# Pseudomonas aeruginosa PA14_27490 Uncharacterized protein

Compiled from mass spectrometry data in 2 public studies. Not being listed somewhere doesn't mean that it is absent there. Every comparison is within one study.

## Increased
• Pseudomonas aeruginosa UCBPP-PA14 cells in MOPS minimal medium | nutrient-replete growth vs 48 h nitrogen starvation | 35x (n=4)
• Pseudomonas aeruginosa PA14 liquid cultures | 3 h vs 1 h of growth | 1.8x (n=4)

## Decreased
• Pseudomonas aeruginosa PA14 liquid cultures | 6 h vs 1 h of growth | 2.4x (n=4)
• Pseudomonas aeruginosa PA14 liquid cultures | 10 h vs 1 h of growth | 2.4x (n=4)